## eif2b1, Translation initiation factor eIF2B subunit alpha in Danio rerio

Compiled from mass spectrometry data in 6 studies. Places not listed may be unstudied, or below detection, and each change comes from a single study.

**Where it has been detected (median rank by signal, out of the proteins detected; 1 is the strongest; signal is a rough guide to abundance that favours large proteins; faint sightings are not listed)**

PAC2 cells	rank 1400 of 6400 (1 study)
liver	rank 1800 of 5200 (1 study)
sperm	rank 2700 of 4700 (1 study)
atrium	rank 3300 of 5300 (1 study)
ventricle	rank 3400 of 5000 (1 study)
larval trunk	rank 3600 of 5700 (1 study)

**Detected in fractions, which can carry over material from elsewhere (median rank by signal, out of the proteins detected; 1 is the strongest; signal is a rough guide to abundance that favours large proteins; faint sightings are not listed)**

lens, cortex	rank 280 of 1600 (1 study)
lens, nucleus	rank 380 of 1500 (1 study)